## Protein kinase C beta type (Prkcb) in Rattus norvegicus

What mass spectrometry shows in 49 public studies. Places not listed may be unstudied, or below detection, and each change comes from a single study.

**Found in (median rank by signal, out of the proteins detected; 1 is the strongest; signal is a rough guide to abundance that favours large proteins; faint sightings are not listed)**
- frontal cortex — #140 of 5800 (2 studies, 110 to 180)
- medial prefrontal cortex — #150 of 4500 (1 study)
- nucleus accumbens — #210 of 5900 (2 studies, 190 to 220)
- hippocampus — #360 of 4200 (10 studies, middle half 320 to 460)
- neocortex — #350 of 3300 (1 study)
- medial amygdala — #530 of 4500 (1 study)
- lateral septum — #590 of 3800 (1 study)
- brain — #540 of 3000 (8 studies, middle half 360 to 770)
- spinal dorsal horn — #520 of 1700 (1 study)
- cerebral cortex — #860 of 3900 (1 study)
- spinal cord — #1200 of 5500 (4 studies, 810 to 3200)
- biotube graft — #660 of 1600 (1 study)
- cerebellum molecular layer — #1300 of 5100 (1 study)
- oligodendrocyte precursor cells — #1300 of 3400 (1 study)
- neurointermediate lobe of pituitary — #2100 of 7400 (2 studies, 1700 to 2600)
- spleen — #1300 of 2600 (1 study)
- INS-1E cells — #2700 of 10000 (1 study)
- cerebellar white matter — #2000 of 4900 (1 study)
- PC12 cells — #1800 of 3600 (1 study)
- cortical neurons — #2100 of 4700 (1 study)
- trigeminal ganglion — #2300 of 4800 (1 study)
- INS-1 832/13 cells — #2000 of 3200 (1 study)
- INS-1 cells — #3000 of 5000 (1 study)
- glomerulus — #3700 of 6200 (1 study)
- bone marrow mesenchymal stromal cells — #4100 of 7300 (1 study)

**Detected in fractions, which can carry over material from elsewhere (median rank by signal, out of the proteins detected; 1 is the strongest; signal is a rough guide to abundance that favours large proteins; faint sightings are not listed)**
- frontal cortex, synaptosomes — #210 of 6700 (1 study)
- brain, synaptic vesicles — #130 of 2300 (2 studies, 120 to 150)
- hippocampus, synaptoneurosomes — #300 of 3800 (1 study)
- striatum, membranes — #250 of 2400 (1 study)
- prefrontal cortex, synaptosomes — #340 of 1800 (1 study)
- cultured neurons, membranes — #660 of 2300 (1 study)
- INS-1E cells, cytoplasm — #1300 of 6800 (1 study)

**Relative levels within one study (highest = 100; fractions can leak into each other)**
- brain 100, spleen 14, lung 6, testis 3, down to kidney 3
- fractions of INS-1E cells: cytoplasm 100, whole 32, membranes 2, nucleus 2

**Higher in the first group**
- bile acid diet (1% w/w, 10 days) vs control diet [colonic epithelial cells isolated from male Wistar Munich rats]: 1.4-fold (n=5)

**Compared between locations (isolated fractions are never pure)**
- synaptic vesicle fraction vs synaptosome fraction [Rattus norvegicus brain]: 4.8-fold higher (n=3)
- cytoplasm vs total lysate [Rattus norvegicus INS-1E cells]: 2.3-fold higher (n=3)
- membrane fraction vs total lysate [Rattus norvegicus INS-1E cells]: 18-fold lower (n=3)
- nucleus vs total lysate [Rattus norvegicus INS-1E cells]: 17-fold lower (n=3)
- liver vs brain [Rattus norvegicus]: 38-fold lower (n=8, technical repeats)